== seq Staphylococcal enterotoxin Q in Staphylococcus aureus [A0A0H2XFV8] ==

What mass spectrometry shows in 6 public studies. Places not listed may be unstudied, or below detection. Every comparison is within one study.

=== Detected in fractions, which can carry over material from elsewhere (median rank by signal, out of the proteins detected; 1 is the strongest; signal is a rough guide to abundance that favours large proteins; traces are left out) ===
cultured cells, culture medium	rank 46 of 500 (3 studies, 35 to 57)

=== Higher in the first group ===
6 µM L15 (5 h) vs DMSO, in Staphylococcus aureus USA300 Lac (JE2) cells: 4.1-fold (n=4)
6 h vs 3 h of growth, in secreted proteins from Staphylococcus aureus USA300 LAC cultures grown in TSB: 1.8-fold (n=4)
growth in milk vs growth on bovine serum, in Staphylococcus aureus JE2 (MRSA) cultures grown on agar: 49-fold (n=5)

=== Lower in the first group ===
16 h vs 3 h of growth, in secreted proteins from Staphylococcus aureus USA300 LAC cultures grown in TSB: 5.1-fold (n=4)
SS1045B (0.5 uM, 18 h) vs DMSO vehicle, in culture supernatant (secretome) of methicillin-resistant Staphylococcus aureus MRSA-1369 grown in chemically defined medium: 1.5-fold (n=3)
cefazolin (16 µg/mL) vs untreated, in Staphylococcus aureus USA300 JE2 cultures in BHI broth: 42-fold (n=3)
growth on bovine serum vs growth on BHI, in Staphylococcus aureus JE2 (MRSA) cultures grown on agar: 67-fold (n=5)